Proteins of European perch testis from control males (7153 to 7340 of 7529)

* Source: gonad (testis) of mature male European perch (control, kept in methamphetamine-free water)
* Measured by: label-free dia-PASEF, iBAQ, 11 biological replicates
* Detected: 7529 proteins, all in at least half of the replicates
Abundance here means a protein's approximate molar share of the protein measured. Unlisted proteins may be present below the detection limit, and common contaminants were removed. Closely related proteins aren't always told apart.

rank,gene_or_accession,accession,name,amount (ppm),found_in
7153,EPR50_G00191900,A0A484CAF8,Cilia- and flagella-associated protein 61 N-terminal domain-containing protein,2.4,9/11
7154,A0A6A5EA71,A0A6A5EA71,SEC7 domain-containing protein,2.4,11/11
7155,A0A6A5E6Y7,A0A6A5E6Y7,Protein furry homolog,2.4,11/11
7156,EPR50_G00111540,A0A484CYE2,DUF4592 domain-containing protein,2.4,10/11
7157,A0A484CW67,A0A484CW67,TOG domain-containing protein,2.4,11/11
7158,A0A6A5ER73,A0A6A5ER73,Neurobeachin a,2.4,11/11
7159,A0A484CQX7,A0A484CQX7,Uncharacterized protein,2.4,10/11
7160,PFLUV_G00236790,A0A6A5DYW9,Beta/gamma crystallin 'Greek key' domain-containing protein,2.4,11/11
7161,A0A6A5E7G9,A0A6A5E7G9,PH domain-containing protein,2.4,10/11
7162,PFLUV_G00166930,A0A6A5DY51,Poly [ADP-ribose] polymerase,2.4,10/11
7163,PFLUV_G00020840,A0A6A5FHC7,Zinc finger and BTB domain-containing protein 38,2.4,8/11
7164,PFLUV_G00201950,A0A6A5E9X7,Bromo domain-containing protein,2.4,11/11
7165,PFLUV_G00121480,A0A6A5EU97,DNA helicase,2.4,8/11
7166,A0A6A5F1T9,A0A6A5F1T9,Sterol regulatory element-binding protein cleavage-activating protein,2.4,9/11
7167,PFLUV_G00142420,A0A6A5EVE7,Poly [ADP-ribose] polymerase,2.4,11/11
7168,A0A6A5FLW2,A0A6A5FLW2,S1 motif domain-containing protein,2.4,10/11
7169,EPR50_G00141810,A0A484CNA6,Anaphase-promoting complex subunit 4-like WD40 domain-containing protein,2.4,10/11
7170,EPR50_G00160470,A0A484CI13,RING-type E3 ubiquitin transferase,2.4,8/11
7171,A0A6A5FS53,A0A6A5FS53,Cadherin domain-containing protein,2.4,11/11
7172,PFLUV_G00110600,A0A6A5F2L2,Fibrillar collagen NC1 domain-containing protein,2.4,11/11
7173,EPR50_G00092220,A0A484D412,VPS9 domain-containing protein,2.4,11/11
7174,PFLUV_G00177040,A0A6A5EU57,RING-type E3 ubiquitin transferase,2.4,11/11
7175,A0A484D2N8,A0A484D2N8,alpha-mannosidase,2.4,8/11
7176,A0A6A5E605,A0A6A5E605,Rho GTPase-activating protein 12,2.4,11/11
7177,A0A484D2C1,A0A484D2C1,Myosin motor domain-containing protein,2.3,10/11
7178,A0A6A5EVM0,A0A6A5EVM0,RanBP2-type domain-containing protein,2.3,11/11
7179,A0A484CUC6,A0A484CUC6,EFR3 homolog A (S. cerevisiae),2.3,9/11
7180,PFLUV_G00110560,A0A6A5F998,CAP-Gly domain-containing protein,2.3,11/11
7181,A0A6A5F0U5,A0A6A5F0U5,protein-tyrosine-phosphatase,2.3,10/11
7182,PFLUV_G00050070,A0A6A5ERW5,Sema domain-containing protein,2.3,10/11
7183,A0A6A5E274,A0A6A5E274,Striated muscle preferentially expressed protein kinase-like,2.3,11/11
7184,EPR50_G00086970,A0A484D2G1,Uncharacterized protein,2.3,10/11
7185,PFLUV_G00023790,A0A6A5FP26,Phosphoinositide phospholipase C,2.3,11/11
7186,PFLUV_G00094230,A0A6A5FDS7,protein-tyrosine-phosphatase,2.3,11/11
7187,PFLUV_G00017430,A0A6A5FR46,PDZ domain-containing protein,2.3,11/11
7188,EPR50_G00054770,A0A484DDJ0,SH3 domain-containing protein,2.3,9/11
7189,A0A6A5F2S9,A0A6A5F2S9,Plakophilin 4,2.3,10/11
7190,A0A484CZW6,A0A484CZW6,Histone deacetylase interacting domain-containing protein,2.3,9/11
7191,A0A484CPB5,A0A484CPB5,DNA helicase,2.3,10/11
7192,PFLUV_G00240520,A0A6A5EC47,PB1 domain-containing protein,2.3,8/11
7193,PFLUV_G00224200,A0A6A5E9W2,Dystonin,2.3,11/11
7194,PFLUV_G00021830,A0A6A5FKH5,MPN domain-containing protein,2.3,11/11
7195,A0A484D5Y1,A0A484D5Y1,SAM domain-containing protein,2.3,11/11
7196,EPR50_G00176890,A0A484CBD9,Transforming acidic coiled-coil-containing protein C-terminal domain-containing protein,2.3,11/11
7197,A0A6A5FP28,A0A6A5FP28,Integrator complex subunit 4,2.3,8/11
7198,A0A6A5EYQ7,A0A6A5EYQ7,Chromodomain-helicase-DNA-binding protein 8,2.3,11/11
7199,EPR50_G00152120,A0A484CKE9,Transcription factor HIVEP3-like,2.3,10/11
7200,EPR50_G00119180,A0A484CVK3,HEPN domain-containing protein,2.3,9/11
7201,A0A6A5DY44,A0A6A5DY44,Fanconi anemia group M protein,2.3,11/11
7202,A0A6A5FFW0,A0A6A5FFW0,DH domain-containing protein,2.3,10/11
7203,A0A6A5DXS9,A0A6A5DXS9,SNF2 histone linker PHD RING helicase,2.3,11/11
7204,A0A6A5F830,A0A6A5F830,AP-5 complex subunit beta-1,2.3,8/11
7205,PFLUV_G00056650,A0A6A5EM28,non-specific serine/threonine protein kinase,2.3,11/11
7206,EPR50_G00037910,A0A484DEA6,Ski oncogene,2.3,8/11
7207,A0A484D3L1,A0A484D3L1,F-actin monooxygenase,2.3,10/11
7208,PFLUV_G00049400,A0A6A5FM54,DNA helicase,2.3,11/11
7209,EPR50_G00010180,A0A484DMA3,Spectrin beta chain,2.3,9/11
7210,A0A6A5ED24,A0A6A5ED24,Dynamin-binding protein,2.3,11/11
7211,EPR50_G00218840,A0A484C4D9,FH2 domain-containing protein,2.3,11/11
7212,EPR50_G00099190,A0A484D062,Obscurin,2.3,11/11
7213,A0A6A5FHN9,A0A6A5FHN9,"Inositol 1,4,5-trisphosphate receptor",2.3,11/11
7214,EPR50_G00086500,A0A484D438,Gamma-tubulin complex component 6,2.2,10/11
7215,EPR50_G00054410,A0A484DD96,Cytoskeleton-associated protein 2 C-terminal domain-containing protein,2.2,8/11
7216,A0A6A5EJ39,A0A6A5EJ39,PLAT domain-containing protein,2.2,11/11
7217,PFLUV_G00077330,A0A6A5FI79,Peptidase C80 domain-containing protein,2.2,11/11
7218,EPR50_G00236940,A0A484C5D7,Doublecortin domain-containing protein,2.2,11/11
7219,EPR50_G00209350,A0A484CC74,KASH domain-containing protein,2.2,11/11
7220,A0A484DBT7,A0A484DBT7,acetyl-CoA carboxylase,2.2,11/11
7221,A0A484CBD6,A0A484CBD6,ABC-type glutathione-S-conjugate transporter,2.2,9/11
7222,EPR50_G00073170,A0A484D6B9,[histone H3]-trimethyl-L-lysine(4) demethylase,2.2,9/11
7223,PFLUV_G00114060,A0A6A5FCY7,Cadherin domain-containing protein,2.2,9/11
7224,A0A6A5DTQ7,A0A6A5DTQ7,FERM and PDZ domain-containing protein 4,2.2,11/11
7225,PFLUV_G00150280,A0A6A5F2R8,Obscurin,2.2,11/11
7226,PFLUV_G00158820,A0A6A5F3L1,Epiplakin 1,2.2,9/11
7227,A0A484DHM1,A0A484DHM1,T-lymphoma invasion and metastasis-inducing protein 1,2.2,9/11
7228,A0A6A5EFT4,A0A6A5EFT4,Anaphase-promoting complex subunit 4-like WD40 domain-containing protein,2.2,10/11
7229,PFLUV_G00106950,A0A6A5FB98,Calponin-homology (CH) domain-containing protein,2.2,11/11
7230,PFLUV_G00114880,A0A6A5EAR0,AIG1-type G domain-containing protein,2.2,8/11
7231,A0A484D400,A0A484D400,PHD-type domain-containing protein,2.2,10/11
7232,A0A484C0R4,A0A484C0R4,Protein bicaudal D homolog 1-like,2.2,10/11
7233,EPR50_G00163080,A0A484CIN3,SH3 domain-containing protein,2.2,11/11
7234,A0A6A5E9F6,A0A6A5E9F6,AAA+ ATPase domain-containing protein,2.2,11/11
7235,A0A6A5FHY1,A0A6A5FHY1,Ion transport domain-containing protein,2.2,9/11
7236,PFLUV_G00070900,A0A6A5FGZ9,CAP-Gly domain-containing protein,2.2,11/11
7237,A0A6A5E6B3,A0A6A5E6B3,Tectorin alpha,2.2,11/11
7238,EPR50_G00016290,A0A484DLL7,Glutamate receptor,2.2,11/11
7239,A0A6A5ETK8,A0A6A5ETK8,Myosin tail domain-containing protein,2.2,11/11
7240,EPR50_G00199890,A0A484C8Y3,Uncharacterized protein,2.2,11/11
7241,A0A6A5FB18,A0A6A5FB18,Kinesin motor domain-containing protein,2.2,9/11
7242,A0A6A5EW33,A0A6A5EW33,Ig-like domain-containing protein,2.2,8/11
7243,EPR50_G00099020,A0A484CZU0,Unconventional myosin-IXb,2.2,11/11
7244,A0A6A5DNU1,A0A6A5DNU1,Uncharacterized protein,2.2,10/11
7245,EPR50_G00114430,A0A484CV42,Telomere-associated protein Rif1 N-terminal domain-containing protein,2.2,11/11
7246,A0A6A5F5U8,A0A6A5F5U8,non-specific serine/threonine protein kinase,2.2,11/11
7247,A0A484C1K8,A0A484C1K8,R3H domain-containing protein,2.2,9/11
7248,EPR50_G00227710,A0A484C1X7,C2H2-type domain-containing protein,2.2,11/11
7249,A0A484CAE9,A0A484CAE9,HP domain-containing protein,2.2,9/11
7250,A0A484CQZ7,A0A484CQZ7,Dihydropyrimidine dehydrogenase,2.2,9/11
7251,PFLUV_G00245220,A0A6A5E613,DNA topoisomerase 2,2.2,11/11
7252,PFLUV_G00131120,A0A6A5E495,SAP domain-containing protein,2.2,9/11
7253,EPR50_G00179520,A0A484CC69,SH3 and PX domain-containing protein 2A,2.1,9/11
7254,PFLUV_G00039980,A0A6A5EPN5,Myosin motor domain-containing protein,2.1,11/11
7255,A0A484DHK3,A0A484DHK3,"phosphatidylinositol-3,4,5-trisphosphate 5-phosphatase",2.1,11/11
7256,PFLUV_G00095290,A0A6A5F066,Uncharacterized protein,2.1,11/11
7257,A0A484DP59,A0A484DP59,non-specific serine/threonine protein kinase,2.1,10/11
7258,PFLUV_G00221680,A0A6A5ENI7,Ryanodine receptor 2,2.1,11/11
7259,A0A6A5FDM7,A0A6A5FDM7,C2H2-type domain-containing protein,2.1,11/11
7260,A0A484CBT9,A0A484CBT9,Zinc finger FYVE domain-containing protein 26,2.1,11/11
7261,A0A6A5F6L2,A0A6A5F6L2,Transcription initiation factor TFIID subunit 2,2.1,10/11
7262,EPR50_G00162150,A0A484CIW0,Myosin-11,2.1,11/11
7263,A0A484DMC1,A0A484DMC1,Sperm-associated antigen 5,2.1,11/11
7264,PFLUV_G00026800,A0A6A5FL69,RNA helicase,2.1,10/11
7265,EPR50_G00070090,A0A484DAG4,Centrosomal protein of 192 kDa,2.1,10/11
7266,EPR50_G00183410,A0A484C7Z8,DNA polymerase zeta catalytic subunit,2.1,9/11
7267,PFLUV_G00256080,A0A6A5DNI2,BHLH domain-containing protein,2.1,10/11
7268,A0A484CR89,A0A484CR89,Cadherin domain-containing protein,2.1,11/11
7269,PFLUV_G00091050,A0A6A5FFG5,NACHT domain-containing protein,2.1,7/11
7270,PFLUV_G00193920,A0A6A5DVD5,Bromo domain-containing protein,2.1,10/11
7271,A0A6A5EF02,A0A6A5EF02,Virilizer N-terminal domain-containing protein,2.1,10/11
7272,EPR50_G00176950,A0A484CCC1,Srp40 C-terminal domain-containing protein,2.1,8/11
7273,A0A6A5DVI2,A0A6A5DVI2,Calcium-transporting ATPase,2.1,7/11
7274,A0A484CQY5,A0A484CQY5,ARID domain-containing protein,2.1,10/11
7275,EPR50_G00173350,A0A484CF99,VLIG-type G domain-containing protein,2.1,9/11
7276,A0A6A5FGW6,A0A6A5FGW6,ARID domain-containing protein,2.1,10/11
7277,PFLUV_G00231310,A0A6A5E2N7,Serine/threonine-protein kinase ATR,2.1,11/11
7278,EPR50_G00215820,A0A484C2I1,BAH domain-containing protein,2.1,11/11
7279,EPR50_G00192300,A0A484CA80,Kinesin motor domain-containing protein,2.1,11/11
7280,A0A484CTE8,A0A484CTE8,AAA+ ATPase domain-containing protein,2.1,10/11
7281,A0A484DLM1,A0A484DLM1,SMP-LTD domain-containing protein,2.1,11/11
7282,A0A6A5EU56,A0A6A5EU56,E3 ubiquitin-protein ligase UHRF1,2.1,9/11
7283,A0A6A5E715,A0A6A5E715,Cadherin domain-containing protein,2.1,11/11
7284,A0A6A5FQL9,A0A6A5FQL9,PHD-type domain-containing protein,2.1,11/11
7285,A0A6A5E460,A0A6A5E460,EGF-like domain-containing protein,2.1,11/11
7286,A0A484DLD3,A0A484DLD3,B-block binding subunit of TFIIIC domain-containing protein,2.1,10/11
7287,A0A6A5EJX7,A0A6A5EJX7,RING-type domain-containing protein,2.1,10/11
7288,PFLUV_G00014850,A0A6A5FMX8,NACHT domain-containing protein,2.1,9/11
7289,A0A6A5DPU8,A0A6A5DPU8,ZU5 domain-containing protein,2.1,11/11
7290,EPR50_G00013210,A0A484DLF5,Protein sidekick-1,2.1,11/11
7291,A0A484CH47,A0A484CH47,Protein phosphatase 1 regulatory subunit 21,2.1,7/11
7292,A0A484DF77,A0A484DF77,Mitogen-activated protein kinase kinase kinase 12,2.1,8/11
7293,EPR50_G00189150,A0A484CFG3,Beta/gamma crystallin 'Greek key' domain-containing protein,2.1,11/11
7294,A0A484CC83,A0A484CC83,"Sushi, von Willebrand factor type A, EGF and pentraxin domain-containing protein 1",2.1,11/11
7295,PFLUV_G00008200,A0A6A5FQ60,EGF-like domain-containing protein,2.1,8/11
7296,EPR50_G00120900,A0A484CW32,Anion exchange protein,2.1,7/11
7297,EPR50_G00178070,A0A484CBA3,WD repeat- and FYVE domain-containing protein 4,2.1,11/11
7298,A0A484CDV9,A0A484CDV9,DH domain-containing protein,2.1,10/11
7299,A0A484D559,A0A484D559,EGF-like domain-containing protein,2.1,11/11
7300,A0A484DEW4,A0A484DEW4,protein-tyrosine-phosphatase,2.1,11/11
7301,A0A6A5DY33,A0A6A5DY33,Sema domain-containing protein,2,10/11
7302,A0A6A5E7W1,A0A6A5E7W1,KAP NTPase domain-containing protein,2,11/11
7303,PFLUV_G00163880,A0A6A5DYT9,Uncharacterized protein,2,11/11
7304,A0A484CZJ4,A0A484CZJ4,Notch receptor 2,2,10/11
7305,EPR50_G00183890,A0A484CGA1,Kinesin motor domain-containing protein,2,11/11
7306,A0A6A5F3B7,A0A6A5F3B7,Adhesion G protein-coupled receptor B1b,2,11/11
7307,A0A6A5FF96,A0A6A5FF96,Titin,2,11/11
7308,EPR50_G00161320,A0A484CIJ9,DUF4683 domain-containing protein,2,11/11
7309,PFLUV_G00237570,A0A6A5E807,PH domain-containing protein,2,11/11
7310,EPR50_G00022280,A0A484DHT0,FMP27/BLTP2/Hobbit GFWDK motif-containing RBG unit domain-containing protein,2,8/11
7311,PFLUV_G00109800,A0A6A5E9J8,Uncharacterized protein,2,10/11
7312,A0A484C755,A0A484C755,Uncharacterized protein,2,9/11
7313,A0A6A5FB19,A0A6A5FB19,"Membrane-associated guanylate kinase, WW and PDZ domain-containing protein 2",2,9/11
7314,EPR50_G00228640,A0A484C4G8,protein-tyrosine-phosphatase,2,10/11
7315,A0A484DD63,A0A484DD63,ABC transporter domain-containing protein,2,10/11
7316,PFLUV_G00015580,A0A6A5FDN8,Collagen IV NC1 domain-containing protein,2,10/11
7317,EPR50_G00084370,A0A484D1Z6,Hydrocephalus-inducing protein homolog,2,10/11
7318,A0A6A5EFH9,A0A6A5EFH9,Protein-tyrosine-phosphatase,2,11/11
7319,PFLUV_G00236800,A0A6A5DR13,DUF4592 domain-containing protein,2,10/11
7320,PFLUV_G00061250,A0A6A5F755,Bassoon presynaptic cytomatrix protein,2,11/11
7321,A0A6A5ELE7,A0A6A5ELE7,Contactin-associated protein 1,2,8/11
7322,EPR50_G00098780,A0A484CZS8,Voltage-dependent calcium channel alpha-1 subunit IQ domain-containing protein,2,11/11
7323,PFLUV_G00093750,A0A6A5EZW0,Spatacsin C-terminal domain-containing protein,2,11/11
7324,PFLUV_G00246830,A0A6A5DX31,SAP domain-containing protein,2,8/11
7325,PFLUV_G00198360,A0A6A5EEC0,SOWAHA-C winged helix-turn-helix domain-containing protein,2,9/11
7326,A0A6A5EZF6,A0A6A5EZF6,Vitellogenin domain-containing protein,2,10/11
7327,PFLUV_G00161540,A0A6A5E0Z6,C2H2-type domain-containing protein,2,8/11
7328,A0A484D8R8,A0A484D8R8,SEC7 domain-containing protein,2,10/11
7329,PFLUV_G00015410,A0A6A5EVV9,B30.2/SPRY domain-containing protein,2,10/11
7330,A0A484C7M5,A0A484C7M5,Phosphoinositide phospholipase C,2,11/11
7331,A0A6A5EKJ0,A0A6A5EKJ0,Neuroblastoma-amplified sequence,2,11/11
7332,PFLUV_G00121500,A0A6A5F9F4,RING-type E3 ubiquitin transferase,2,8/11
7333,EPR50_G00133040,A0A484CUG0,RAP domain-containing protein,2,7/11
7334,PFLUV_G00082060,A0A6A5FGR6,AAA+ ATPase domain-containing protein,2,11/11
7335,PFLUV_G00011620,A0A6A5FS04,Uncharacterized protein,2,11/11
7336,EPR50_G00135850,A0A484CRK4,[histone H3]-trimethyl-L-lysine(27) demethylase,2,10/11
7337,PFLUV_G00216340,A0A6A5E3C4,Uncharacterized protein,1.9,11/11
7338,A0A484DQB7,A0A484DQB7,Secretory phospholipase A2 receptor,1.9,9/11
7339,EPR50_G00031860,A0A484DJV1,Collagen IV NC1 domain-containing protein,1.9,11/11
7340,A0A6A5F3U4,A0A6A5F3U4,HECT-type E3 ubiquitin transferase,1.9,11/11